## Danio rerio Collagen, type VII, alpha 1 (col7a1) [E7FA40]

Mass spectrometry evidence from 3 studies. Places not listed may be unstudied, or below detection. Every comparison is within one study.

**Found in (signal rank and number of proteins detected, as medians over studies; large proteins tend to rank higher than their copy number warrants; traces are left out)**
- larva; #760 of 6000 (1 study)
- larval trunk; #1200 of 5700 (1 study)
- embryo; #2000 of 7700 (1 study)